## Caveolin-1 (CAV1), Canis lupus [P33724]

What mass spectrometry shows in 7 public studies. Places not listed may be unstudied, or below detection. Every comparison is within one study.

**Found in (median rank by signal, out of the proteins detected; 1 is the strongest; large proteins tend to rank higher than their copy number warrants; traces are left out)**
- endothelial colony-forming cells	#180 of 7200 (1 study)
- MDCK cells (Canis lupus familiaris with Influenza A virus)	#120 of 1300 (1 study)
- SI-6 cells (Canis lupus familiaris with Influenza A virus)	#150 of 1300 (1 study)
- MDCK cells	#200 of 690 (2 studies, 170 to 230)

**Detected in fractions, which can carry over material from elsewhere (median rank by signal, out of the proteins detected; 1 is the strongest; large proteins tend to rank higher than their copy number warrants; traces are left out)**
- MDCK cells, extracellular vesicles	#200 of 780 (1 study)

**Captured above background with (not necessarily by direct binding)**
- OSBP-TurboID vs wild-type cells without TurboID [streptavidin pull-downs from canine MDCK cells stably expressing OSBP-TurboID-HA vs streptavidin pull-downs from wild-type canine MDCK cells without TurboID]: 57× (n=3)
- claudin 15 pull-down vs GFP alone [anti-GFP pull-downs from MDCK-C7 cells expressing tagged human claudins or GFP]: 2.3× (n=4)